# Protein abundance in human LPS141 liposarcoma cells (1 to 249 of 8236)

LPS141 is a dedifferentiated liposarcoma cell line of mesenchymal origin. It was profiled in a panel of cancer lines compared for their content of CDS1 and CDS2, the paralogous enzymes that make CDP-diacylglycerol.

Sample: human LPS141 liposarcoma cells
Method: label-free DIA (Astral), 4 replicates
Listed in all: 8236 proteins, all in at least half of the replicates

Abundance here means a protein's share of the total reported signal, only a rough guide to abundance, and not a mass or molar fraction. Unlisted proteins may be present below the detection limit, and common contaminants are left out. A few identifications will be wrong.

GAPDH (Glyceraldehyde-3-phosphate dehydrogenase): 1.8%; VIM (Vimentin): 1.3%; EEF1A2/EEF1A1P5/EEF1A1 (Elongation factor 1-alpha 2): 1.3%; EEF1A1P5/EEF1A1 (Putative elongation factor 1-alpha-like 3): 1.2%; ACTB/ACTG1 (Actin, cytoplasmic 1): 1.1%; ENO1 (Alpha-enolase): 1.1%; NPM1 (Nucleophosmin): 1%; TUBA1C/TUBA1A (Tubulin alpha-1C chain): 0.78%; HSP90AB1 (Heat shock protein HSP 90-beta): 0.75%; PFN1 (Profilin-1): 0.68%; TPI1 (Triosephosphate isomerase): 0.68%; H1-5 (Histone H1.5): 0.67%; H1-6/H1-2/H1-3/… (Histone H1t): 0.65%; UBA52/RPS27A/UBB/… (Ubiquitin-ribosomal protein eL40 fusion protein): 0.6%; H3-7/H3-4/H3-3A/… (Histone H3-7): 0.59%; H1-2/H1-3/H1-4 (Histone H1.2): 0.58%; H4C1 (Histone H4): 0.55%; H2AC11/H2AC12/H2AC14/… (Histone H2A type 1): 0.54%; ANXA2/ANXA2P2 (Annexin A2): 0.52%; ANXA5 (Annexin A5): 0.52%; HNRNPA2B1 (Heterogeneous nuclear ribonucleoproteins A2/B1): 0.51%; PRDX1 (Peroxiredoxin-1): 0.48%; EEF2 (Elongation factor 2): 0.48%; HSP90AA1 (Heat shock protein HSP 90-alpha): 0.41%; HSPA8 (Heat shock cognate 71 kDa protein): 0.4%; TPM1 (Tropomyosin alpha-1 chain): 0.38%; PLEC (Plectin): 0.37%; PKM (Pyruvate kinase PKM): 0.37%; RPL31 (Large ribosomal subunit protein eL31): 0.36%; LDHB (L-lactate dehydrogenase B chain): 0.35%.
YWHAZ (14-3-3 protein zeta/delta): 0.35%; CFL1 (Cofilin-1): 0.35%; LGALS1 (Galectin-1): 0.33%; HSPE1 (10 kDa heat shock protein, mitochondrial): 0.33%; HNRNPA1/HNRNPA1L2 (Heterogeneous nuclear ribonucleoprotein A1): 0.32%; ACTN1 (Alpha-actinin-1): 0.32%; ALDOA (Fructose-bisphosphate aldolase A): 0.32%; RPS20 (Small ribosomal subunit protein uS10): 0.32%; RPS25 (Small ribosomal subunit protein eS25): 0.3%; HSPD1 (60 kDa heat shock protein, mitochondrial): 0.29%; ANXA1 (Annexin A1): 0.29%; RPSA/RPSA2 (Small ribosomal subunit protein uS2): 0.29%; RPS4X (Small ribosomal subunit protein eS4, X isoform): 0.29%; PPIA (Peptidyl-prolyl cis-trans isomerase A): 0.29%; RPS19 (Small ribosomal subunit protein eS19): 0.28%; RPL19 (Large ribosomal subunit protein eL19): 0.26%; PPIB (Peptidyl-prolyl cis-trans isomerase B): 0.26%; AHNAK (Neuroblast differentiation-associated protein AHNAK): 0.26%; TXN (Thioredoxin): 0.25%; RPL7A (Large ribosomal subunit protein eL8): 0.25%; RPS3 (Small ribosomal subunit protein uS3): 0.24%; HSPA5 (Endoplasmic reticulum chaperone BiP): 0.24%; RAN (GTP-binding nuclear protein Ran): 0.24%; RPL13 (Large ribosomal subunit protein eL13): 0.24%; RPS9 (Small ribosomal subunit protein uS4): 0.24%; MSN (Moesin): 0.24%; RPL7 (Large ribosomal subunit protein uL30): 0.24%; NCL (Nucleolin): 0.24%; TUBB (Tubulin beta chain): 0.23%; HMGB1/HMGB1P1 (High mobility group protein B1): 0.23%.
RPL21 (Large ribosomal subunit protein eL21): 0.23%; H2AZ1/H2AZ2 (Histone H2A.Z): 0.23%; CSE1L (Exportin-2): 0.22%; RPS3A (Small ribosomal subunit protein eS1): 0.22%; TUBA4A (Tubulin alpha-4A chain): 0.22%; PDIA3 (Protein disulfide-isomerase A3): 0.21%; RPS2 (Small ribosomal subunit protein uS5): 0.21%; RPS15A (Small ribosomal subunit protein uS8): 0.21%; FLNA (Filamin-A): 0.21%; EEF1G (Elongation factor 1-gamma): 0.2%; RPL6 (Large ribosomal subunit protein eL6): 0.2%; RPL4 (Large ribosomal subunit protein uL4): 0.2%; HNRNPM (Heterogeneous nuclear ribonucleoprotein M): 0.2%; RPS18 (Small ribosomal subunit protein uS13): 0.2%; RPS14 (Small ribosomal subunit protein uS11): 0.2%; RPS7 (Small ribosomal subunit protein eS7): 0.2%; HNRNPU (Heterogeneous nuclear ribonucleoprotein U): 0.19%; RPL10A (Large ribosomal subunit protein uL1): 0.19%; HNRNPA3 (Heterogeneous nuclear ribonucleoprotein A3): 0.19%; RPL34 (Large ribosomal subunit protein eL34): 0.19%; P4HB (Protein disulfide-isomerase): 0.19%; RHOA/RHOC (Transforming protein RhoA): 0.19%; RPS28 (Small ribosomal subunit protein eS28): 0.19%; DCTN2 (Dynactin subunit 2): 0.19%; RPS6 (Small ribosomal subunit protein eS6): 0.19%; RPS13 (Small ribosomal subunit protein uS15): 0.18%; TPM4 (Tropomyosin alpha-4 chain): 0.18%; MYH9 (Myosin-9): 0.18%; CCT2 (T-complex protein 1 subunit beta): 0.18%; RPL23A (Large ribosomal subunit protein uL23): 0.18%.
HNRNPK (Heterogeneous nuclear ribonucleoprotein K): 0.18%; EEF1D (Elongation factor 1-delta): 0.18%; CCT8 (T-complex protein 1 subunit theta): 0.18%; RPS23 (Small ribosomal subunit protein uS12): 0.18%; RPL11 (Large ribosomal subunit protein uL5): 0.18%; RPS27/RPS27L (Small ribosomal subunit protein eS27): 0.18%; PGK1 (Phosphoglycerate kinase 1): 0.17%; HSPA9 (Stress-70 protein, mitochondrial): 0.17%; RPL23 (Large ribosomal subunit protein uL14): 0.17%; NAP1L1 (Nucleosome assembly protein 1-like 1): 0.17%; RPL14 (Large ribosomal subunit protein eL14): 0.17%; RPL12 (Large ribosomal subunit protein uL11): 0.16%; RPL22 (Large ribosomal subunit protein eL22): 0.16%; RPL18A (Large ribosomal subunit protein eL20): 0.16%; SUMO3/SUMO2/SUMO4 (Small ubiquitin-related modifier 3): 0.16%; RPL18 (Large ribosomal subunit protein eL18): 0.16%; NME2/NME2P1 (Nucleoside diphosphate kinase B): 0.16%; SERPINH1 (Serpin H1): 0.16%; PFKM (ATP-dependent 6-phosphofructokinase, muscle type): 0.16%; EIF4A1 (Eukaryotic initiation factor 4A-I): 0.16%; EIF5A2/EIF5A/EIF5AL1 (Eukaryotic translation initiation factor 5A-2): 0.16%; RPLP0/RPLP0P6 (Large ribosomal subunit protein uL10): 0.15%; PTMA (Prothymosin alpha): 0.15%; LTA4H (Leukotriene A-4 hydrolase): 0.15%; RPL17 (Large ribosomal subunit protein uL22): 0.15%; RPS11 (Small ribosomal subunit protein uS17): 0.15%; ARHGDIA (Rho GDP-dissociation inhibitor 1): 0.15%; RPL3 (Large ribosomal subunit protein uL3): 0.15%; RPS8 (Small ribosomal subunit protein eS8): 0.15%; RPL5 (Large ribosomal subunit protein uL18): 0.14%.
RACK1 (Small ribosomal subunit protein RACK1): 0.14%; SHMT2 (Serine hydroxymethyltransferase, mitochondrial): 0.14%; RPL15 (Large ribosomal subunit protein eL15): 0.14%; TAGLN2 (Transgelin-2): 0.14%; RPL30 (Large ribosomal subunit protein eL30): 0.14%; YWHAE (14-3-3 protein epsilon): 0.14%; MDH1 (Malate dehydrogenase, cytoplasmic): 0.14%; IQGAP1 (Ras GTPase-activating-like protein IQGAP1): 0.14%; PTMS (Parathymosin): 0.14%; MIF (Macrophage migration inhibitory factor): 0.14%; ACTN4 (Alpha-actinin-4): 0.14%; PHB2 (Prohibitin-2): 0.13%; CALR (Calreticulin): 0.13%; FAU (Ubiquitin-like FUBI-ribosomal protein eS30 fusion protein): 0.13%; CDK4 (Cyclin-dependent kinase 4): 0.13%; LCP1 (Plastin-2): 0.13%; CCT4 (T-complex protein 1 subunit delta): 0.13%; RPL27 (Large ribosomal subunit protein eL27): 0.13%; RPL28 (Large ribosomal subunit protein eL28): 0.13%; RPL24 (Large ribosomal subunit protein eL24): 0.13%; H2AC21 (Histone H2A type 2-B): 0.13%; EIF5A/EIF5AL1 (Eukaryotic translation initiation factor 5A-1): 0.13%; ARF4 (ADP-ribosylation factor 4): 0.13%; SUMO2 (Small ubiquitin-related modifier 2): 0.13%; HNRNPL (Heterogeneous nuclear ribonucleoprotein L): 0.13%; YWHAB (14-3-3 protein beta/alpha): 0.13%; DDX5 (Probable ATP-dependent RNA helicase DDX5): 0.13%; RPL36AL/RPL36A (Ribosomal protein eL42-like): 0.13%; RPL29 (Large ribosomal subunit protein eL29): 0.13%; ATP5F1A (ATP synthase F(1) complex subunit alpha, mitochondrial): 0.13%.
RPL13A (Large ribosomal subunit protein uL13): 0.12%; CTTN (Src substrate cortactin): 0.12%; SFPQ (Splicing factor, proline- and glutamine-rich): 0.12%; RPL8 (Large ribosomal subunit protein uL2): 0.12%; TUBB4B (Tubulin beta-4B chain): 0.12%; RPS16 (Small ribosomal subunit protein uS9): 0.12%; LAMP2 (Lysosome-associated membrane glycoprotein 2): 0.12%; RPLP2 (Large ribosomal subunit protein P2): 0.12%; HNRNPD (Heterogeneous nuclear ribonucleoprotein D0): 0.12%; TKT (Transketolase): 0.12%; TPM3 (Tropomyosin alpha-3 chain): 0.12%; TUBA8/TUBA1C/TUBA3E/… (Tubulin alpha-8 chain): 0.12%; LDHA (L-lactate dehydrogenase A chain): 0.12%; CANX (Calnexin): 0.11%; PHGDH (D-3-phosphoglycerate dehydrogenase): 0.11%; RPL26/RPL26L1 (Large ribosomal subunit protein uL24): 0.11%; HSP90B1 (Endoplasmin): 0.11%; CCT6A (T-complex protein 1 subunit zeta): 0.11%; MARS1 (Methionine--tRNA ligase, cytoplasmic): 0.11%; KPNB1 (Importin subunit beta-1): 0.11%; SERBP1 (SERPINE1 mRNA-binding protein 1): 0.11%; HMGA1 (High mobility group protein HMG-I/HMG-Y): 0.11%; MYL9/MYL12B/MYL12A (Myosin regulatory light polypeptide 9): 0.11%; HMGB2 (High mobility group protein B2): 0.11%; MDH2 (Malate dehydrogenase, mitochondrial): 0.11%; CLIC1 (Chloride intracellular channel protein 1): 0.11%; RPS12 (Small ribosomal subunit protein eS12): 0.11%; YWHAQ (14-3-3 protein theta): 0.1%; MYL6 (Myosin light polypeptide 6): 0.1%; CCT5 (T-complex protein 1 subunit epsilon): 0.1%.
SNRPGP15/SNRPG (Putative small nuclear ribonucleoprotein G-like protein 15): 0.1%; ATP5F1B (ATP synthase F(1) complex subunit beta, mitochondrial): 0.1%; MARCKS (Myristoylated alanine-rich C-kinase substrate): 0.1%; VDAC1 (Non-selective voltage-gated ion channel VDAC1): 0.1%; SET/SETSIP (Protein SET): 0.1%; CNN3 (Calponin-3): 0.1%; ANXA6 (Annexin A6): 0.1%; COMT (Catechol O-methyltransferase): 0.099%; NONO (Non-POU domain-containing octamer-binding protein): 0.099%; XRCC6 (X-ray repair cross-complementing protein 6): 0.099%; RPL35A (Large ribosomal subunit protein eL33): 0.099%; CLTC (Clathrin heavy chain 1): 0.098%; GSTP1 (Glutathione S-transferase P): 0.098%; EZR (Ezrin): 0.097%; EEF1B2 (Elongation factor 1-beta): 0.097%; HINT1 (Adenosine 5'-monophosphoramidase HINT1): 0.097%; CD44 (CD44 antigen): 0.096%; RPS21 (Small ribosomal subunit protein eS21): 0.096%; RPS5 (Small ribosomal subunit protein uS7): 0.096%; TPT1 (Translationally-controlled tumor protein): 0.095%; RANBP1 (Ran-specific GTPase-activating protein): 0.095%; RPS17 (Small ribosomal subunit protein eS17): 0.095%; LMNB1 (Lamin-B1): 0.094%; VCL (Vinculin): 0.094%; VCP (Transitional endoplasmic reticulum ATPase): 0.093%; RPL9 (Large ribosomal subunit protein uL6): 0.093%; PSMD2 (26S proteasome non-ATPase regulatory subunit 2): 0.093%; GDI2 (Rab GDP dissociation inhibitor beta): 0.092%; ALYREF (THO complex subunit 4): 0.091%; COTL1 (Coactosin-like protein): 0.088%.
FASN (Fatty acid synthase): 0.088%; SNRPD3 (Small nuclear ribonucleoprotein Sm D3): 0.088%; ABCD3 (ATP-binding cassette sub-family D member 3): 0.087%; CAP1 (Adenylyl cyclase-associated protein 1): 0.087%; LMNA (Prelamin-A/C): 0.087%; FLNB (Filamin-B): 0.086%; MAPRE1 (Microtubule-associated protein RP/EB family member 1): 0.086%; RPS15 (Small ribosomal subunit protein uS19): 0.086%; CALD1 (Caldesmon): 0.086%; RPN1 (Dolichyl-diphosphooligosaccharide--protein glycosyltransferase subunit 1): 0.086%; C1QBP (Complement component 1 Q subcomponent-binding protein, mitochondrial): 0.085%; RPS29 (Small ribosomal subunit protein uS14): 0.084%; UCHL1 (Ubiquitin carboxyl-terminal hydrolase isozyme L1): 0.083%; CDC37 (Hsp90 co-chaperone Cdc37): 0.083%; H2AX (Histone H2AX): 0.082%; YARS1 (Tyrosine--tRNA ligase, cytoplasmic): 0.082%; CSTB (Cystatin-B): 0.081%; FKBP4 (Peptidyl-prolyl cis-trans isomerase FKBP4): 0.081%; PA2G4 (Proliferation-associated protein 2G4): 0.08%; CLIC4 (Chloride intracellular channel protein 4): 0.08%; SLC7A5 (Large neutral amino acids transporter small subunit 1): 0.08%; ARF1/ARF3 (ADP-ribosylation factor 1): 0.08%; SH3BGRL3 (SH3 domain-binding glutamic acid-rich-like protein 3): 0.079%; CCT3 (T-complex protein 1 subunit gamma): 0.079%; AHCY (Adenosylhomocysteinase): 0.079%; PHB1 (Prohibitin 1): 0.078%; RNF20 (E3 ubiquitin-protein ligase BRE1A): 0.078%; PARK7 (Parkinson disease protein 7): 0.078%; PCNA (Proliferating cell nuclear antigen): 0.078%; PTBP1 (Polypyrimidine tract-binding protein 1): 0.078%.
YWHAG (14-3-3 protein gamma): 0.077%; PPP1CB/PPP1CA/PPP1CC (Serine/threonine-protein phosphatase PP1-beta catalytic subunit): 0.077%; RPL35 (Large ribosomal subunit protein uL29): 0.076%; CAPZB (F-actin-capping protein subunit beta): 0.076%; TAGLN (Transgelin): 0.076%; RPL36 (Large ribosomal subunit protein eL36): 0.076%; LRRC59 (Leucine-rich repeat-containing protein 59): 0.076%; SLC25A3 (Solute carrier family 25 member 3): 0.075%; DHX9 (ATP-dependent RNA helicase A): 0.075%.

Vimentin, tropomyosin TPM1, plectin and AHNAK rank highly alongside glycolytic enzymes, consistent with a mesenchymal cell. The lipid-droplet coat protein PLIN2 is detected but far down the ranking.